== mRpL9 (Large ribosomal subunit protein bL9m), Drosophila melanogaster ==

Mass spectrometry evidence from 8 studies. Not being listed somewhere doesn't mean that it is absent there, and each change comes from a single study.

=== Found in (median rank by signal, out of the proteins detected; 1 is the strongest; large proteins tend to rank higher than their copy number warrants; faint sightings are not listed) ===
* flight muscle [#820 of 2200 (1 study)]
* embryo [#900 of 1600 (1 study)]
* whole body [#2100 of 4900 (2 studies, 1500 to 2700)]
* head [#3100 of 5800 (2 studies, 3000 to 3100)]
* prepupa [#3400 of 6900 (1 study)]
* testis [#3300 of 5700 (1 study)]
* larva [#3300 of 5100 (2 studies, 2900 to 3600)]

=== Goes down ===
* POLγ exonuclease-deficient mtDNA mutator vs tamas wild-type control [whole third instar Drosophila melanogaster larvae]: 2.1x (n=4)